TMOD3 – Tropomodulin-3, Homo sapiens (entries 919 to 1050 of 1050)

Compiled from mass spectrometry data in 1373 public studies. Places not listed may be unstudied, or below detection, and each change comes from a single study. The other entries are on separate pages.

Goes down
EBV infection (28 days) vs uninfected [primary B cells isolated from human peripheral blood and cultured]: 1.4-fold (n=3)
7 days storage vs immediate processing, citrate tube [large extracellular vesicles isolated from blood plasma of healthy adults]: 6-fold (n=3)
adipogenic differentiation (14 days) vs undifferentiated [human bone marrow-derived mesenchymal stromal cells expanded in culture]: 2.3-fold (n=5)
BT-549 triple-negative breast cancer cells vs non-tumorigenic MCF-10A cells [human BT-549 breast cancer cells vs human MCF-10A breast epithelial cells]: 1.6-fold (n=9)
day 120 vs day 0 of differentiation [human cerebral organoids derived from stem cells]: 1.4-fold (n=4)
colon tumour vs non-tumour mucosa [extracellular vesicles isolated from the interstitium of human colon tissue]: 2.4-fold (n=10)
cortical organoids (IDMA medium) vs undifferentiated iPSCs [10-week cortical organoids differentiated from human induced pluripotent stem cells vs human induced pluripotent stem cells (UCLiOO017-A-1 line)]: 7.1-fold (n=3)
cortical organoids (BrainPhys medium) vs undifferentiated iPSCs [10-week cortical organoids differentiated from human induced pluripotent stem cells vs human induced pluripotent stem cells (UCLiOO017-A-1 line)]: 10-fold (n=3)
rosiglitazone vs solvent control [adipocytes differentiated in culture from stromal vascular fraction cells of human subcutaneous adipose tissue]: 1.6-fold (n=7)
WEHI-092 (10 µM, 6 h) vs DMSO [human DLD-1 colorectal cancer cells]: 1.7-fold (n=5)
WEHI-092 (6 h) vs DMSO [human DLD-1 colorectal adenocarcinoma cells]: 1.7-fold (n=5)
active eosinophilic esophagitis vs controls without active disease [esophageal biopsies from people]: 1.6-fold (n=15)
Barrett's esophagus vs normal esophagus [esophageal biopsies from humans]: 2-fold (n=5)
V8 protease (24 h) vs vehicle control [culture medium of human HaCaT keratinocytes]: 1.7-fold (n=5)
HCMV infection (72 h) vs mock, in wild-type cells [human HFF-1 foreskin fibroblasts]: 1.6-fold (n=4)
Ngn2-induced neurons (18 days) vs hiPSCs [human hiPSC-derived Ngn2-induced neurons vs human hiPSCs]: 3.4-fold (n=2)
day 7 of neuronal induction vs undifferentiated iPSCs [human iPSC-derived cells carrying doxycycline-inducible NGN2, cultured feeder-free]: 2.5-fold (n=3)
day 14 of neuronal induction vs undifferentiated iPSCs [human iPSC-derived cells carrying doxycycline-inducible NGN2, cultured feeder-free]: 3.3-fold (n=3)
iPSC 201B7 vs parental dermal fibroblasts [human induced pluripotent stem cells 201B7 vs human dermal fibroblasts HDF1388 in culture]: 1.8-fold (n=3)
day 60 vs day 5 of maturation, cTnC D65A mutant [human iPSC-derived cardiomyocytes]: 9.9-fold (n=3)
day 28 of neuronal differentiation vs undifferentiated iPSCs [human KOLF2.1J iPSCs differentiated into neurons in culture]: 1.6-fold (n=5)
ATP6V1E1 knockdown vs non-targeting control [lysosomes isolated by Lyso-IP from human K562 CRISPRi cells (total lysosomal extract)]: 2.7-fold (n=3)
chromophobe renal cell carcinoma tumour vs adjacent healthy kidney tissue [adjacent non-tumour kidney tissue from patients with chromophobe renal cell carcinoma]: 1.7-fold (n=10)
differentiation day 2 (48 h) vs proliferating myoblasts (day -1) [immortalized human KM155C25 skeletal muscle satellite cells]: 1.6-fold (n=3)
differentiation day 3 (72 h) vs proliferating myoblasts (day -1) [immortalized human KM155C25 skeletal muscle satellite cells]: 2-fold (n=3)
differentiation day 4 (96 h) vs proliferating myoblasts (day -1) [immortalized human KM155C25 skeletal muscle satellite cells]: 2.3-fold (n=3)
LNCaP prostate cancer cells vs benign RWPE-1 cells, both in MEM [human LNCaP prostate cancer cells vs human RWPE-1 benign prostate epithelial cells]: 1.9-fold (n=3)
lung tumor vs normal tumor-adjacent tissue [lung tissue of non-small cell lung cancer patients]: 1.7-fold (n=25)
co-culture with neural progenitor cells vs spheroids alone [human MCF-7 breast cancer cells FACS-sorted from 3D spheroids]: 1.9-fold (n=4)
BCL2 inhibitor (72 h) vs DMSO [human high-grade serous ovarian cancer cells]: 1.9-fold (n=3)
PC3 prostate cancer cells vs benign RWPE-1 cells, both in MEM [human PC3 prostate cancer cells vs human RWPE-1 benign prostate epithelial cells]: 1.6-fold (n=3)
leiomyosarcoma vs undifferentiated pleomorphic sarcoma [formalin-fixed paraffin-embedded soft tissue sarcoma tumours from patients]: 1.8-fold (n=10)
DON vs untreated [human U937 promonocytic cells]: 1.3-fold (n=3)
DON plus prostratin vs untreated [human U937 promonocytic cells]: 1.3-fold (n=3)

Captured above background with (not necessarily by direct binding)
p62 pull-down vs IgG control, untreated cells [anti-p62 immunoprecipitates from human A549 cells vs IgG control immunoprecipitates from human A549 cells]: 4.6-fold (n=4)
StcE E447D pull-down vs unenriched lysate [StcE E447D mucin pull-downs from human Capan-2 pancreatic cancer cell lysate vs human Capan-2 pancreatic cancer cell lysate]: 130-fold (n=3)
V5-CT45 pull-down vs V5 alone [anti-V5 pull-downs from human COV318 ovarian cancer cells]: 2.3-fold (n=3)
IL-12alpha co-IP vs empty vector, both UV-irradiated [co-immunoprecipitates from transfected human cells]: 9.6-fold (n=3)
IL-23alpha co-IP vs empty vector, both UV-irradiated [co-immunoprecipitates from transfected human cells]: 12-fold (n=3)
C-terminally tagged ULK1 proximity labeling vs HA-miniTURBO-GFP [miniTURBO proximity-labeling pull-downs from human cells stably expressing HA-miniTURBO constructs]: 3.3-fold (n=3)
biotin labeling vs no biotin, both after bafilomycin A1 pretreatment [streptavidin pull-downs from human cells expressing miniTurbo-OPTN-GFP]: 14-fold (n=4)
SNCA(DM)-EGFP-NLS pull-down vs EGFP-NLS alone [anti-GFP pull-downs from human cultured cells]: quantified only in SNCA-NLS (n=3)
anti-RBPMS pull-down vs IgG control [immunoprecipitates from human embryonic stem cells]: quantified only in RBPMS IP (n=3)
IQGAP3 promoter region 1 DNA pull-down vs control pull-down [biotinylated DNA pull-downs from nuclear extracts of human glioblastoma stem cells]: 5.4-fold (n=2)
FLAG-BGRL pull-down vs empty vector [anti-FLAG pull-downs from human HCT116 cells]: 2.8-fold (n=6)
GFP-METTL9 pull-down vs GFP alone [GFP-Trap pull-downs from human HEK-293 T-REx Flp-In cells]: 6-fold (n=3)
MAGOH-Δ37 pull-down vs anti-FLAG control [anti-FLAG pull-downs from human HEK-293 cells]: 2.8-fold (n=3)
HA-miniTurboID-DPP9 pull-down vs DPP9 knockout cells without bait [streptavidin pull-downs of biotinylated proteins from human HEK293 DPP9 knockout Flp-In T-REx cells]: quantified only in mTB-DPP9 bait (n=3)
miniTurbo-CSNK1G1 (30 min biotin) vs miniTurbo-V5 alone (60 min biotin) [streptavidin pull-downs from human HEK293T cells]: quantified only in CK1γ1 bait (n=3)
miniTurbo-CSNK1G3 (30 min biotin) vs miniTurbo-V5 alone (60 min biotin) [streptavidin pull-downs from human HEK293T cells]: quantified only in CK1γ3 bait (n=3)
APEX2-HspB2 with equimolar HspB3 vs APEX2-NLS control [streptavidin pull-downs of biotinylated proteins from human HEK293T cells]: 2.7-fold (n=2)
anti-GFP vs anti-IgG pull-down, cells expressing GFP [immunoprecipitates from human HEK293T cells]: 5.1-fold (n=3)
anti-GFP vs anti-IgG pull-down, cells expressing mRFP-Q74 and GFP [immunoprecipitates from human HEK293T cells]: 3.1-fold (n=3)
anti-GFP vs anti-IgG pull-down, cells expressing mRFP-Q74 and GFP-SPP [immunoprecipitates from human HEK293T cells]: 3.4-fold (n=3)
induced MC089-FLAG pull-down vs empty vector pull-down [anti-FLAG pull-downs from human HEK293T cells]: 2.1-fold (n=4)
AKAP2 pull-down vs empty vector pull-down [Strep-Tactin pull-downs from human HEK293T cells]: quantified only in AKAP2 bait (n=3)
3xFLAG-SidL-H571A pull-down vs 3xFLAG-GFP pull-down [anti-FLAG pull-downs from human HEK293T cells transfected with 3xFLAG-tagged constructs]: quantified only in SidL-H571A bait (n=3)
MCP-BEL1-VP16x2 pull-down vs unfused MCP pull-down [anti-FLAG pull-downs from human HEK293T cells expressing dCas9 and a CXCR4-targeting gRNA]: quantified only in BEL1-VP16x2 (n=4)
MCP-VP16x2-BEL1 pull-down vs unfused MCP pull-down [anti-FLAG pull-downs from human HEK293T cells expressing dCas9 and a CXCR4-targeting gRNA]: quantified only in VP16x2-BEL1 (n=4)
MCP-E1A-HSF1-MLLx3 pull-down vs unfused MCP pull-down [anti-FLAG pull-downs from human HEK293T cells expressing dCas9 and a CXCR4-targeting gRNA]: quantified only in E1A-HSF1-MLLx3 (n=4)
MCP-VIRF2-ICP4-11-MLLx3 pull-down vs unfused MCP pull-down [anti-FLAG pull-downs from human HEK293T cells expressing dCas9 and a CXCR4-targeting gRNA]: quantified only in VIRF2-ICP4-MLLx3 (n=4)
FLAG-BGRL pull-down vs empty vector [anti-FLAG pull-downs from human HKE3 cells]: 3.9-fold (n=8)
anti-AAK1 IP from wild-type vs AAK1 knockout cells [anti-AAK1 immunoprecipitates from human hTERT RPE1 cells]: 7.5-fold (n=4)
StcE E447D pull-down vs unenriched lysate [StcE E447D mucin pull-downs from human K562 leukemia cell lysate vs human K562 leukemia cell lysate]: 61-fold (n=3)
BirA-YAP pull-down vs BirA empty [streptavidin BioID pull-downs from human LX-2 hepatic stellate cells]: 7.5-fold (n=3)
BirA-TAZ pull-down vs BirA empty [streptavidin BioID pull-downs from human LX-2 hepatic stellate cells]: 11-fold (n=3)
V5-FLI1 wild-type pull-down vs untransduced cells [anti-V5 pull-downs from human MEG-01 megakaryoblastic cells]: 2.3-fold (n=4)
IFNAR2-TurboID vs Lyn11-GFP-TurboID, no IFN-α2 [streptavidin pull-downs of biotinylated proteins from human MRC-5/hTERT lung fibroblasts expressing TurboID fusions]: 9.5-fold (n=3)
IFNAR2-TurboID vs Lyn11-GFP-TurboID, both with IFN-α2 for 20 min [streptavidin pull-downs of biotinylated proteins from human MRC-5/hTERT lung fibroblasts expressing TurboID fusions]: 8.4-fold (n=3)
MFN2 pull-down vs IgG control pull-down, in wild-type cells [anti-MFN2 immunoprecipitations from human MShef11 embryonic stem cells vs anti-IgG control immunoprecipitations from human MShef11 embryonic stem cells]: 2.6-fold (n=3)
FGFR2 PRM peptide pull-down vs scrambled peptide pull-down [biotinylated peptide pull-downs from human OE19 cell lysate]: 2.1-fold (n=3, technical repeats)
StcE E447D pull-down vs unenriched lysate [StcE E447D mucin pull-downs from human OVCAR-3 ovarian cancer cell lysate vs human OVCAR-3 ovarian cancer cell lysate]: 100-fold (n=3)
V5-CT45 pull-down vs V5 alone [anti-V5 pull-downs from human OVCAR5 ovarian cancer cells]: 4.2-fold (n=3)
TurboID-TRIM52 pull-down vs TurboID-EGFP pull-down, both untreated [streptavidin pull-downs of biotinylated proteins from human RKO cells expressing TurboID-TRIM52 vs streptavidin pull-downs of biotinylated proteins from human RKO cells expressing TurboID-EGFP]: 2.3-fold (n=3)
StcE E447D pull-down vs unenriched lysate [StcE E447D mucin pull-downs from human SK-BR-3 breast cancer cell lysate vs human SK-BR-3 breast cancer cell lysate]: 52-fold (n=3)
anti-phospho-STAT3 (Y705) pull-down vs IgG control pull-down, scrambled siRNA [pull-downs from human primary CD4+ T cells differentiated in culture into Th17 cells]: 33-fold (n=4)
vIRF1 AAA mutant pull-down vs GFP pull-down [anti-Strep pull-downs from KSHV-infected human TREx-BCBL1-RTA cells expressing strep-tagged proteins]: quantified only in vIRF1 AAA (n=2)
RPA70 pull-down vs IgG control [anti-RPA70 immunoprecipitates from FACS-sorted G1-phase human U-2 OS FUCCI cells vs anti-IgG control immunoprecipitates from FACS-sorted G1-phase human U-2 OS FUCCI cells]: quantified only in RPA70 IP (n=4)

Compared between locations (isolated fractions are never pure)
embryonal carcinoma cells vs foreskin fibroblasts [Homo sapiens]: 1.8-fold lower (n=3)
late vs early endosomes, infected without amphotericin B [Homo sapiens A549 cells]: 2.2-fold lower (n=3)
primary adipocytes vs stromal vascular fraction [Homo sapiens]: 3.2-fold lower (n=7)
isolated cerebral vessels vs bulk cortical tissue [cortical brain tissue of healthy adult humans]: 5.6-fold higher (n=4)
nucleus vs cytoplasm in mock-infected cells [Homo sapiens cultured cells]: 2.4-fold higher (n=4)
exomeres vs extracellular vesicle pellet, 3D culture [conditioned medium of human DiFi colorectal cancer cells]: quantified only in EV pellet 3D (n=3)
supermeres vs extracellular vesicle pellet, 3D culture [conditioned medium of human DiFi colorectal cancer cells]: quantified only in EV pellet 3D (n=3)
fibroblastic foci vs IPF alveoli [laser-capture microdissected formalin-fixed lung tissue from humans]: 4.1-fold higher (n=12)
fibroblasts vs iPSCs [Homo sapiens]: 1.9-fold higher (n=3)
foreskin fibroblasts vs H9 embryonic stem cells [Homo sapiens]: 1.6-fold higher (n=3)
foreskin fibroblasts vs HS980 embryonic stem cells [Homo sapiens]: 1.5-fold higher (n=3)
nuclear vs cytoplasmic fraction, mock-infected [Homo sapiens foreskin fibroblasts]: 5.3-fold higher (n=3)
nuclear fraction vs cytoplasmic fraction [Homo sapiens HEK293F cells]: 3.4-fold higher (n=4)
microsomes vs cell lysate [human HEK293T cells expressing cleavable epitope-tagged REEP5]: 2.5-fold higher (n=3)
microsomes vs cell lysate [human HEK293T cells expressing cleavable epitope-tagged SEC61b]: 2-fold higher (n=3)
hepatic stellate cells vs hepatocytes [Homo sapiens]: 1.6-fold higher (n=3)
HepG2 cells vs PH5CH hepatocytes [Homo sapiens]: 2.6-fold lower (n=3)
HLE cells vs PH5CH hepatocytes [Homo sapiens]: 1.7-fold lower (n=3)
HT-29 cells vs iPSCs [Homo sapiens]: 2.4-fold higher (n=3)
HUVECs vs iPSCs [Homo sapiens]: 1.8-fold higher (n=3)
hiPS cells vs HEK293 cells, both carrying inducible KRAB-dCas9 [Homo sapiens]: 3.1-fold higher (n=3)
neurites vs somata, wild-type ZNF804A [Homo sapiens iPSC-derived cortical neurons]: 2.1-fold higher (n=5)
100,000 g pellet vs 10,000 g pellet [extracellular vesicles from conditioned medium of human Jurkat cells]: 1.6-fold lower (n=3)
KURAMOCHI vs OVSAHO cells [Homo sapiens]: 2.9-fold higher (n=6)
CD44-negative GLAST-negative oligodendrocyte-like cells vs CD44-positive GLAST-positive astrocyte-like cells [sorted cells of the IDH1-mutant astrocytoma-derived line LGG275 after growth factor withdrawal]: 2.1-fold lower (n=3)
MCF-7 vs HEK293 cells [Homo sapiens]: 1.9-fold higher (n=3)
MoVes vs small EVs [extracellular vesicles from human MDA-MB-231 breast cancer cells]: 3.9-fold higher (n=3)
nucleus vs whole cell input [human neural stem cells]: 2.5-fold higher (n=4)
nucleus vs cytosol [human neural stem cells]: 2-fold higher (n=4)
hSYN1::dTomato+ neurons vs SOX2::EGFP+ progenitors at day 40 [Homo sapiens]: 1.5-fold lower (n=3)
hSYN1::dTomato+ neurons vs SOX2::EGFP+ progenitors at day 60 [Homo sapiens]: 1.3-fold lower (n=3)
islets vs exocrine tissue, non-pregnant [Homo sapiens]: 2.3-fold lower (n=6)
PC3 vs 22RV1 cells, both vehicle controls in full medium [Homo sapiens]: 1.8-fold lower (n=2)
small extracellular vesicles vs cell lysate [human SW480 colorectal cancer cells]: 2.5-fold higher (n=3)
large extracellular vesicles vs cell lysate [human SW480 colorectal cancer cells]: 3.6-fold higher (n=3)
small extracellular vesicles vs cell lysate [human SW620 colorectal cancer cells]: 3.4-fold higher (n=3)
large extracellular vesicles vs cell lysate [human SW620 colorectal cancer cells]: 4.5-fold higher (n=3)
small membrane-bound remnants vs cell lysate [human SW620 colorectal cancer cells]: 2.5-fold higher (n=3)
extracellular vesicles vs whole cell lysate [Homo sapiens trophectoderm stem cells]: 2.1-fold lower (n=6)

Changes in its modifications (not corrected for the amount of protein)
K230 acetylation (Q9NYL9): MS-275 (3 µM, 24 h) vs untreated [human HAP1 cells]: 1.4-fold higher (n=3)
S25 phosphorylation (Q9NYL9): 30 min anti-IgM stimulation vs unstimulated, both with DMSO solvent [human BL-2 Burkitt lymphoma cells]: 1.4-fold lower (n=2)
S25 phosphorylation (Q9NYL9): CRP-XL (10 µg/ml, 5 min) vs resting [washed blood platelets from healthy adult volunteers]: 1.3-fold lower (n=5)
S25 phosphorylation (Q9NYL9): calcium ionophore-derived EVs (30 min) vs PBS [human HMEC-1 microvascular endothelial cells]: 2-fold higher (n=3)
S25 phosphorylation (Q9NYL9): cisplatin for 24 h vs untreated, V5 control cells [human OVCAR5 ovarian cancer cells]: 1.8-fold lower (n=4)
S25 phosphorylation (Q9NYL9): cisplatin for 24 h vs untreated, V5-CT45 cells [human OVCAR5 ovarian cancer cells]: 2-fold lower (n=4)
S25 phosphorylation (Q9NYL9): USP7 inhibitor (4 h) vs untreated [human retinal pigment epithelial cells]: 1.4-fold higher (n=2)
S25 phosphorylation (Q9NYL9): okadaic acid vs untreated [human retinal pigment epithelial cells]: 2.1-fold higher (n=3)
S25 phosphorylation (Q9NYL9): 2 µM rosiglitazone vs solvent control [differentiated human SGBS adipocytes at day 12]: 4.2-fold higher (n=4)
S25 phosphorylation (Q9NYL9): MRTX1257 (72 h) vs DMSO [human SW837 colorectal cancer cells]: 1.4-fold lower (n=4)
S25 phosphorylation (Q9NYL9): 10 µM L41 (72 h) vs untreated [human U251 glioblastoma cells]: 1.6-fold lower (n=4)
S59 phosphorylation (Q9NYL9): vvDD-IL2 vaccinia virus infection vs mock [human PANC-1 pancreatic carcinoma cells]: 1.3-fold higher (n=4)
Y12 phosphotyrosine (Q9NYL9): CRP-XL (10 µg/ml, 5 min) vs resting [washed blood platelets from healthy adult volunteers]: 5.7-fold higher (n=5)
Y72 phosphotyrosine (Q9NYL9): pirtobrutinib vs DMSO in BTK L528W cells [human TMD8 lymphoma cells expressing BTK]: 1.7-fold lower (n=3)
Y86 phosphotyrosine (Q9NYL9): CRP-XL (10 µg/ml, 5 min) vs resting [washed blood platelets from healthy adult volunteers]: 1.8-fold higher (n=5)